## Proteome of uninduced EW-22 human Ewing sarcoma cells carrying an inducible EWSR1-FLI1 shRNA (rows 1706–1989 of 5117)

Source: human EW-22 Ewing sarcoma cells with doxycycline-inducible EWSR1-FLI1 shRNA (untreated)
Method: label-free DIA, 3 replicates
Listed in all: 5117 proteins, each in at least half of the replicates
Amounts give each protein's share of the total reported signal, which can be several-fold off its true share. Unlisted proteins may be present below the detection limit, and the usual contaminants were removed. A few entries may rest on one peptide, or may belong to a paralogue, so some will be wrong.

1706. Protein cornichon homolog 4 (CNIH4)  75 ppm
1707. Mediator of DNA damage checkpoint protein 1 (MDC1)  75 ppm
1708. Chromatin target of PRMT1 protein (CHTOP)  74 ppm
1709. WD repeat and FYVE domain-containing protein 1 (WDFY1)  74 ppm
1710. SNW domain-containing protein 1 (SNW1)  74 ppm
1711. F-box-like/WD repeat-containing protein TBL1XR1 (TBL1XR1)  74 ppm
1712. Serine/threonine-protein kinase mTOR (MTOR)  74 ppm
1713. Nucleolar protein 14 (NOP14)  74 ppm
1714. Coiled-coil domain-containing protein 6 (CCDC6)  74 ppm
1715. Phospholipid-transporting ATPase IG (ATP11C)  74 ppm
1716. Importin subunit alpha-5 (KPNA1)  74 ppm
1717. 7SK snRNA methylphosphate capping enzyme (MEPCE)  73 ppm
1718. Endoplasmic reticulum transmembrane helix translocase (ATP13A1)  73 ppm
1719. Methylthioribose-1-phosphate isomerase (MRI1)  73 ppm
1720. Dimethyladenosine transferase 2, mitochondrial (TFB2M)  73 ppm
1721. Peptidylprolyl isomerase domain and WD repeat-containing protein 1 (PPWD1)  73 ppm
1722. DNA (cytosine-5)-methyltransferase 1 (DNMT1)  73 ppm
1723. Adapter molecule crk (CRK)  73 ppm
1724. Low molecular weight phosphotyrosine protein phosphatase (ACP1)  73 ppm
1725. Dehydrogenase/reductase SDR family member 6 (BDH2)  73 ppm
1726. 3-mercaptopyruvate sulfurtransferase (MPST)  73 ppm
1727. Tyrosine-protein kinase Yes (YES1)  73 ppm
1728. Small glutamine-rich tetratricopeptide repeat-containing protein alpha (SGTA)  73 ppm
1729. Protein virilizer homolog (VIRMA)  73 ppm
1730. L-aminoadipate-semialdehyde dehydrogenase-phosphopantetheinyl transferase (AASDHPPT)  73 ppm
1731. LRP chaperone MESD (MESD)  73 ppm
1732. WD repeat-containing protein 18 (WDR18)  73 ppm
1733. Nucleobindin-1 (NUCB1)  73 ppm
1734. Exosome complex component RRP45 (EXOSC9)  73 ppm
1735. ATP-dependent RNA helicase DDX54 (DDX54)  73 ppm
1736. Ubiquitin carboxyl-terminal hydrolase 48 (USP48)  73 ppm
1737. SWI/SNF-related matrix-associated actin-dependent regulator of chromatin subfamily E member 1 (SMARCE1)  73 ppm
1738. Alpha-endosulfine (ENSA)  73 ppm
1739. Ribosome biogenesis protein BRX1 homolog (BRIX1)  72 ppm
1740. Proteasome assembly chaperone 1 (PSMG1)  72 ppm
1741. Methylosome subunit pICln (CLNS1A)  72 ppm
1742. Probable phosphoglycerate mutase 4 (PGAM4)  72 ppm
1743. Quinone oxidoreductase (CRYZ)  72 ppm
1744. Calcium homeostasis endoplasmic reticulum protein (CHERP)  72 ppm
1745. Large ribosomal subunit protein mL37 (MRPL37)  72 ppm
1746. Aspartyl aminopeptidase (DNPEP)  72 ppm
1747. BAG family molecular chaperone regulator 2 (BAG2)  72 ppm
1748. Programmed cell death protein 4 (PDCD4)  72 ppm
1749. Exocyst complex component 4 (EXOC4)  72 ppm
1750. Serine/threonine-protein kinase VRK1 (VRK1)  72 ppm
1751. Clustered mitochondria protein homolog (CLUH)  72 ppm
1752. SH3 domain-containing kinase-binding protein 1 (SH3KBP1)  71 ppm
1753. GDP-L-fucose synthase (GFUS)  71 ppm
1754. Xaa-Pro dipeptidase (PEPD)  71 ppm
1755. CUGBP Elav-like family member 1 (CELF1)  71 ppm
1756. Thioredoxin-related transmembrane protein 1 (TMX1)  71 ppm
1757. Serine palmitoyltransferase 1 (SPTLC1)  71 ppm
1758. SEC23-interacting protein (SEC23IP)  71 ppm
1759. Proteasome inhibitor PI31 subunit (PSMF1)  71 ppm
1760. Glyoxylate reductase/hydroxypyruvate reductase (GRHPR)  71 ppm
1761. AP-3 complex subunit delta-1 (AP3D1)  71 ppm
1762. Elongator complex protein 2 (ELP2)  71 ppm
1763. Xaa-Arg dipeptidase (PM20D2)  71 ppm
1764. Cyclin-dependent kinase 16 (CDK16)  71 ppm
1765. dCTP pyrophosphatase 1 (DCTPP1)  71 ppm
1766. WW domain-binding protein 11 (WBP11)  71 ppm
1767. Adenylate kinase isoenzyme 5 (AK5)  71 ppm
1768. RNA-binding motif protein, X chromosome (RBMX)  71 ppm
1769. WASH complex subunit 5 (WASHC5)  71 ppm
1770. Cyclin-dependent kinase 5 (CDK5)  71 ppm
1771. Retinoblastoma-binding protein 5 (RBBP5)  70 ppm
1772. Oxidized purine nucleoside triphosphate hydrolase (NUDT1)  70 ppm
1773. Lysosome-associated membrane glycoprotein 1 (LAMP1)  70 ppm
1774. Cytochrome c oxidase subunit NDUFA4 (NDUFA4)  70 ppm
1775. Ubiquitin-conjugating enzyme E2 variant 1 (UBE2V1)  70 ppm
1776. Alanine--tRNA ligase, mitochondrial (AARS2)  70 ppm
1777. Zinc phosphodiesterase ELAC protein 2 (ELAC2)  70 ppm
1778. Epoxide hydrolase 1 (EPHX1)  70 ppm
1779. Vesicle-associated membrane protein 3 (VAMP3)  70 ppm
1780. RNA polymerase II-associated factor 1 homolog (PAF1)  70 ppm
1781. Ubiquitin-conjugating enzyme E2 variant 2 (UBE2V2)  70 ppm
1782. Ankyrin repeat and KH domain-containing protein 1 (ANKHD1)  70 ppm
1783. Chromosome alignment-maintaining phosphoprotein 1 (CHAMP1)  70 ppm
1784. RalBP1-associated Eps domain-containing protein 1 (REPS1)  70 ppm
1785. Chloride channel CLIC-like protein 1 (CLCC1)  70 ppm
1786. Cadherin-11 (CDH11)  70 ppm
1787. ATP synthase F(0) complex subunit f, mitochondrial (ATP5MF)  70 ppm
1788. Testis-specific Y-encoded-like protein 5 (TSPYL5)  70 ppm
1789. 3-ketoacyl-CoA thiolase, peroxisomal (ACAA1)  69 ppm
1790. Sodium- and chloride-dependent glycine transporter 1 (SLC6A9)  69 ppm
1791. Huntingtin (HTT)  69 ppm
1792. N-alpha-acetyltransferase 25, NatB auxiliary subunit (NAA25)  69 ppm
1793. Synemin (SYNM)  69 ppm
1794. Ribosome maturation protein SBDS (SBDS)  69 ppm
1795. Tyrosine-protein phosphatase non-receptor type 11 (PTPN11)  69 ppm
1796. Peroxiredoxin-like 2A (PRXL2A)  69 ppm
1797. CAAX prenyl protease 1 homolog (ZMPSTE24)  69 ppm
1798. Negative elongation factor B (NELFB)  69 ppm
1799. Testis-expressed protein 10 (TEX10)  69 ppm
1800. Cleavage and polyadenylation specificity factor subunit 3 (CPSF3)  69 ppm
1801. Inosine-5'-monophosphate dehydrogenase 1 (IMPDH1)  69 ppm
1802. Mitochondrial chaperone BCS1 (BCS1L)  69 ppm
1803. Vacuolar protein sorting-associated protein 26B (VPS26B)  69 ppm
1804. Rho-related GTP-binding protein RhoB (RHOB)  69 ppm
1805. DnaJ homolog subfamily C member 10 (DNAJC10)  69 ppm
1806. Interferon-induced protein with tetratricopeptide repeats 3 (IFIT3)  69 ppm
1807. Glutamate dehydrogenase 1, mitochondrial (GLUD1)  69 ppm
1808. CLIP-associating protein 1 (CLASP1)  69 ppm
1809. Endophilin-B1 (SH3GLB1)  69 ppm
1810. FAS-associated factor 1 (FAF1)  69 ppm
1811. Protein S100-A10 (S100A10)  69 ppm
1812. DNA polymerase alpha catalytic subunit (POLA1)  69 ppm
1813. Translin-associated protein X (TSNAX)  69 ppm
1814. Nucleolar protein 6 (NOL6)  68 ppm
1815. Ras-related protein Rab-21 (RAB21)  68 ppm
1816. Ras-related protein Rab-13 (RAB13)  68 ppm
1817. Mini-chromosome maintenance complex-binding protein (MCMBP)  68 ppm
1818. Torsin-1A-interacting protein 1 (TOR1AIP1)  68 ppm
1819. Histone H1.10 (H1-10)  68 ppm
1820. Beta-2-syntrophin (SNTB2)  68 ppm
1821. Fibrillin-1 (FBN1)  68 ppm
1822. Acylamino-acid-releasing enzyme (APEH)  68 ppm
1823. S-adenosylhomocysteine hydrolase-like protein 1 (AHCYL1)  68 ppm
1824. Syntaxin-12 (STX12)  68 ppm
1825. Gamma-taxilin (TXLNG)  68 ppm
1826. Transducin-like enhancer protein 3 (TLE3)  68 ppm
1827. Dual E2 ubiquitin-conjugating enzyme/E3 ubiquitin-protein ligase BIRC6 (BIRC6)  68 ppm
1828. Methionine aminopeptidase 1 (METAP1)  68 ppm
1829. N-terminal Xaa-Pro-Lys N-methyltransferase 1 (NTMT1)  68 ppm
1830. Ankyrin-3 (ANK3)  68 ppm
1831. Alpha-actinin-2 (ACTN2)  68 ppm
1832. Protein phosphatase 1 regulatory subunit 12A (PPP1R12A)  68 ppm
1833. General transcription factor IIF subunit 2 (GTF2F2)  68 ppm
1834. Axin interactor, dorsalization-associated protein (AIDA)  68 ppm
1835. Large ribosomal subunit protein uL11m (MRPL11)  67 ppm
1836. TATA-binding protein-associated factor 172 (BTAF1)  67 ppm
1837. Large ribosomal subunit protein uL4m (MRPL4)  67 ppm
1838. Cytochrome b5 (CYB5A)  67 ppm
1839. Actin-related protein 2/3 complex subunit 5 (ARPC5)  67 ppm
1840. Rab3 GTPase-activating protein non-catalytic subunit (RAB3GAP2)  67 ppm
1841. Opioid growth factor receptor (OGFR)  67 ppm
1842. Neural cell adhesion molecule L1 (L1CAM)  67 ppm
1843. Flavin reductase (NADPH) (BLVRB)  67 ppm
1844. MYG1 exonuclease (MYG1)  67 ppm
1845. Nuclear pore complex protein Nup107 (NUP107)  67 ppm
1846. BRCA2 and CDKN1A-interacting protein (BCCIP)  67 ppm
1847. U3 small nucleolar ribonucleoprotein protein MPP10 (MPHOSPH10)  67 ppm
1848. Diphosphomevalonate decarboxylase (MVD)  67 ppm
1849. Serine/threonine-protein phosphatase 2A 56 kDa regulatory subunit delta isoform (PPP2R5D)  67 ppm
1850. THO complex subunit 1 (THOC1)  67 ppm
1851. Fragile X messenger ribonucleoprotein 1 (FMR1)  67 ppm
1852. Large ribosomal subunit protein bL19m (MRPL19)  67 ppm
1853. Replication factor C subunit 2 (RFC2)  66 ppm
1854. Splicing factor 3A subunit 2 (SF3A2)  66 ppm
1855. Nuclear transport factor 2 (NUTF2)  66 ppm
1856. Polyglutamine-binding protein 1 (PQBP1)  66 ppm
1857. Developmentally-regulated GTP-binding protein 1 (DRG1)  66 ppm
1858. Dynactin subunit 4 (DCTN4)  66 ppm
1859. Tyrosine-protein phosphatase non-receptor type 13 (PTPN13)  66 ppm
1860. Mitochondrial Rho GTPase 2 (RHOT2)  66 ppm
1861. G patch domain-containing protein 8 (GPATCH8)  66 ppm
1862. IST1 homolog (IST1)  66 ppm
1863. Serine/arginine-rich splicing factor 9 (SRSF9)  66 ppm
1864. Mitofusin-1 (MFN1)  66 ppm
1865. Cleavage stimulation factor subunit 3 (CSTF3)  66 ppm
1866. Serine/threonine-protein phosphatase PP1-gamma catalytic subunit (PPP1CC)  66 ppm
1867. GPI-anchor transamidase component PIGT (PIGT)  66 ppm
1868. Zinc finger Ran-binding domain-containing protein 2 (ZRANB2)  66 ppm
1869. MICOS complex subunit MIC13 (MICOS13)  66 ppm
1870. Nuclear pore complex protein Nup160 (NUP160)  66 ppm
1871. Probable rRNA-processing protein EBP2 (EBNA1BP2)  65 ppm
1872. Density-regulated protein (DENR)  65 ppm
1873. C-terminal-binding protein 1 (CTBP1)  65 ppm
1874. Zinc finger protein 346 (ZNF346)  65 ppm
1875. Palladin (PALLD)  65 ppm
1876. Cleavage stimulation factor subunit 1 (CSTF1)  65 ppm
1877. Deoxyhypusine hydroxylase (DOHH)  65 ppm
1878. Mitochondrial import inner membrane translocase subunit TIM50 (TIMM50)  65 ppm
1879. RNA polymerase-associated protein RTF1 homolog (RTF1)  65 ppm
1880. Focadhesin (FOCAD)  65 ppm
1881. V-type proton ATPase subunit d 1 (ATP6V0D1)  65 ppm
1882. Protein Red (IK)  65 ppm
1883. Dolichyl-diphosphooligosaccharide--protein glycosyltransferase subunit DAD1 (DAD1)  65 ppm
1884. Signal peptidase complex subunit 2 (SPCS2)  65 ppm
1885. Calpastatin (CAST)  65 ppm
1886. Stomatin (STOM)  65 ppm
1887. SRSF protein kinase 1 (SRPK1)  65 ppm
1888. FAD synthase (FLAD1)  65 ppm
1889. Nucleolar complex protein 2 homolog (NOC2L)  65 ppm
1890. Enhancer of rudimentary homolog (ERH)  65 ppm
1891. High mobility group nucleosome-binding domain-containing protein 5 (HMGN5)  64 ppm
1892. Golgi reassembly-stacking protein 2 (GORASP2)  64 ppm
1893. Translocating chain-associated membrane protein 1 (TRAM1)  64 ppm
1894. Methyl-CpG-binding domain protein 3 (MBD3)  64 ppm
1895. Peptidyl-prolyl cis-trans isomerase-like 4 (PPIL4)  64 ppm
1896. Sorting nexin-3 (SNX3)  64 ppm
1897. Cell adhesion molecule 1 (CADM1)  64 ppm
1898. Extended synaptotagmin-2 (ESYT2)  64 ppm
1899. Large ribosomal subunit protein mL45 (MRPL45)  64 ppm
1900. Derlin-1 (DERL1)  64 ppm
1901. Condensin complex subunit 3 (NCAPG)  64 ppm
1902. Rootletin (CROCC)  64 ppm
1903. AP-1 complex subunit mu-1 (AP1M1)  64 ppm
1904. PH-interacting protein (PHIP)  64 ppm
1905. RNA-binding protein NOB1 (NOB1)  64 ppm
1906. Polypeptide N-acetylgalactosaminyltransferase 3 (GALNT3)  64 ppm
1907. D-beta-hydroxybutyrate dehydrogenase, mitochondrial (BDH1)  64 ppm
1908. Epidermal growth factor receptor substrate 15-like 1 (EPS15L1)  64 ppm
1909. Translation initiation factor eIF2B subunit delta (EIF2B4)  64 ppm
1910. Large ribosomal subunit protein mL38 (MRPL38)  64 ppm
1911. U6 snRNA-associated Sm-like protein LSm2 (LSM2)  64 ppm
1912. Exosome complex component RRP4 (EXOSC2)  63 ppm
1913. Protein PBDC1 (PBDC1)  63 ppm
1914. Adipose-secreted signaling protein (ADISSP)  63 ppm
1915. V-type proton ATPase subunit E 1 (ATP6V1E1)  63 ppm
1916. Ribonuclease H2 subunit B (RNASEH2B)  63 ppm
1917. Guanine nucleotide-binding protein-like 1 (GNL1)  63 ppm
1918. Ras-related protein Rab-1B (RAB1B)  63 ppm
1919. Periodic tryptophan protein 2 homolog (PWP2)  63 ppm
1920. Cytotoxic granule associated RNA binding protein TIA1 (TIA1)  63 ppm
1921. Ran-binding protein 3 (RANBP3)  63 ppm
1922. Dual specificity mitogen-activated protein kinase kinase 2 (MAP2K2)  63 ppm
1923. Protein FAM98B (FAM98B)  63 ppm
1924. Carboxylesterase 4A (CES4A)  63 ppm
1925. TBC1 domain family member 9B (TBC1D9B)  63 ppm
1926. Enhancer of mRNA-decapping protein 3 (EDC3)  62 ppm
1927. Pyridoxal kinase (PDXK)  62 ppm
1928. Lysosomal acid glucosylceramidase (GBA1)  62 ppm
1929. Kinesin-like protein KIF1B (KIF1B)  62 ppm
1930. Mitochondrial 2-oxoglutarate/malate carrier protein (SLC25A11)  62 ppm
1931. Lysosome membrane protein 2 (SCARB2)  62 ppm
1932. Cell division cycle protein 27 homolog (CDC27)  62 ppm
1933. Nondiscriminating glutamyl-tRNA synthetase EARS2, mitochondrial (EARS2)  62 ppm
1934. Sorting nexin-6 (SNX6)  62 ppm
1935. Negative elongation factor E (NELFE)  62 ppm
1936. A-kinase anchor protein 8-like (AKAP8L)  62 ppm
1937. C-Jun-amino-terminal kinase-interacting protein 4 (SPAG9)  62 ppm
1938. Heme oxygenase 2 (HMOX2)  62 ppm
1939. La-related protein 7 (LARP7)  62 ppm
1940. 5,6-dihydroxyindole-2-carboxylic acid oxidase (TYRP1)  62 ppm
1941. Zinc finger CCCH domain-containing protein 18 (ZC3H18)  62 ppm
1942. Isochorismatase domain-containing protein 2 (ISOC2)  62 ppm
1943. Unconventional myosin-Id (MYO1D)  62 ppm
1944. Small ribosomal subunit protein uS2m (MRPS2)  61 ppm
1945. NudC domain-containing protein 3 (NUDCD3)  61 ppm
1946. DNA-directed RNA polymerases I and III subunit RPAC1 (POLR1C)  61 ppm
1947. Integrator complex subunit 13 (INTS13)  61 ppm
1948. Ras-related protein Rab-18 (RAB18)  61 ppm
1949. Set1/Ash2 histone methyltransferase complex subunit ASH2 (ASH2L)  61 ppm
1950. Programmed cell death protein 10 (PDCD10)  61 ppm
1951. Reticulon-1 (RTN1)  61 ppm
1952. RNA-binding protein PNO1 (PNO1)  61 ppm
1953. Phosphomannomutase 2 (PMM2)  61 ppm
1954. Cyclin-dependent kinase 9 (CDK9)  61 ppm
1955. Low-density lipoprotein receptor-related protein 2 (LRP2)  61 ppm
1956. RNA-binding protein 12B (RBM12B)  61 ppm
1957. Actin-related protein 2/3 complex subunit 5-like protein (ARPC5L)  61 ppm
1958. Golgi-resident adenosine 3',5'-bisphosphate 3'-phosphatase (BPNT2)  61 ppm
1959. Heterogeneous nuclear ribonucleoprotein L-like (HNRNPLL)  61 ppm
1960. Dedicator of cytokinesis protein 7 (DOCK7)  61 ppm
1961. ADP-ribosylation factor-like protein 6-interacting protein 4 (ARL6IP4)  61 ppm
1962. Talin-2 (TLN2)  61 ppm
1963. NADH dehydrogenase [ubiquinone] flavoprotein 2, mitochondrial (NDUFV2)  61 ppm
1964. Thioredoxin domain-containing protein 12 (TXNDC12)  61 ppm
1965. Dynein axonemal heavy chain 5 (DNAH5)  61 ppm
1966. RNA-binding protein 26 (RBM26)  61 ppm
1967. MICOS complex subunit MIC19 (CHCHD3)  61 ppm
1968. E3 ubiquitin-protein ligase TRIM33 (TRIM33)  61 ppm
1969. Cancer-related nucleoside-triphosphatase (NTPCR)  60 ppm
1970. Dual specificity mitogen-activated protein kinase kinase 1 (MAP2K1)  60 ppm
1971. Major centromere autoantigen B (CENPB)  60 ppm
1972. WD repeat-containing protein 48 (WDR48)  60 ppm
1973. PDZ and LIM domain protein 7 (PDLIM7)  60 ppm
1974. Protein MAK16 homolog (MAK16)  60 ppm
1975. Sorcin (SRI)  60 ppm
1976. Small ribosomal subunit protein mS22 (MRPS22)  60 ppm
1977. Ribosomal protein uL30-like (RPL7L1)  60 ppm
1978. Serine/arginine-rich splicing factor 10 (SRSF10)  60 ppm
1979. Hydroxysteroid dehydrogenase-like protein 2 (HSDL2)  60 ppm
1980. Uncharacterized aarF domain-containing protein kinase 2 (ADCK2)  60 ppm
1981. Nicastrin (NCSTN)  60 ppm
1982. Pumilio homolog 3 (PUM3)  60 ppm
1983. Serine/threonine-protein kinase VRK2 (VRK2)  60 ppm
1984. Exocyst complex component 7 (EXOC7)  60 ppm
1985. Proteasomal ubiquitin receptor ADRM1 (ADRM1)  60 ppm
1986. Polyribonucleotide nucleotidyltransferase 1, mitochondrial (PNPT1)  60 ppm
1987. Transport and Golgi organization protein 1 homolog (MIA3)  60 ppm
1988. Calcium-binding protein 39 (CAB39)  60 ppm
1989. PRA1 family protein 2 (PRAF2)  60 ppm